**PC 22:1_18:2**

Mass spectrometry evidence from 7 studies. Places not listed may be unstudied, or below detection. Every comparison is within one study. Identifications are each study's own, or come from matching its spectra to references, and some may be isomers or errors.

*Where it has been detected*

ear skin (Mus musculus): 2 studies
liver (Mus musculus): 2 studies
basal ganglia (Mus musculus): 2 studies
cerebellum (Mus musculus): 2 studies
cerebral cortex (Mus musculus): 2 studies
hippocampus (Mus musculus): 2 studies
hypothalamus (Mus musculus): 2 studies
medulla (Mus musculus): 2 studies
midbrain (Mus musculus): 2 studies
pons (Mus musculus): 2 studies
thalamus (Mus musculus): 2 studies
skeletal muscle (Danio rerio): 1 study
adrenal gland (Mus musculus): 1 study
brown adipose tissue (Mus musculus): 1 study
kidney (Mus musculus): 1 study
small intestine (Mus musculus): 1 study
olfactory bulb (Mus musculus): 1 study
heart (Mus musculus): 1 study

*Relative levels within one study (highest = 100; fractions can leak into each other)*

Mus musculus: medulla 100, pons 90, thalamus 67, cerebellum 66, down to hippocampus 23

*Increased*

brown adipose tissue of 8-10 week old male C57BL/6J mice | Fads2 knockout vs wild type | 1.7-fold (n=3)
ear skin of mice at 10 weeks of age | Spade vs wild type at 10 weeks | 1.5-fold (n=3)